**High mobility group protein B2 (PF3D7_0817900) in Plasmodium falciparum**

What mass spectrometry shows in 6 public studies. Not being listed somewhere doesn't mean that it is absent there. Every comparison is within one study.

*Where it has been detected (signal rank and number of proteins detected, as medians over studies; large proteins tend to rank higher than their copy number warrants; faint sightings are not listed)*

  cultured cells (Plasmodium falciparum with Homo sapiens): no. 140 of 2500 (1 study)
  cultured cells: no. 210 of 3800 (2 studies, 200 to 220)
  asexual blood stage (Plasmodium falciparum with Homo sapiens): no. 340 of 5900 (1 study)
  stage V gametocytes: no. 460 of 2300 (1 study)
  gametocytes: no. 810 of 4300 (1 study)

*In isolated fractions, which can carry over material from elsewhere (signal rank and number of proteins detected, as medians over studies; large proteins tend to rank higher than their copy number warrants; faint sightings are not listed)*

  gametocytes, 25-35% sucrose fraction: no. 310 of 1600 (1 study)
  gametocytes, 35-45% sucrose fraction: no. 490 of 1700 (1 study)